# Krt85 – Keratin, type II cuticular Hb5, Mus musculus

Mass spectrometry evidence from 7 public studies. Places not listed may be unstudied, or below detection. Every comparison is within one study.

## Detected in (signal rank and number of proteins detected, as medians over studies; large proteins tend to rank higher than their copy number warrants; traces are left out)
* skin: #180 of 2600 (3 studies, 84 to 230)
* back skin dermis: #480 of 1900 (1 study)
* forepaw: #810 of 3500 (1 study)
* saliva: #840 of 2700 (1 study)

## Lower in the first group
* back skin of adult mice | imiquimod with vehicle gel vs vehicle gel only | 3.3-fold (n=6)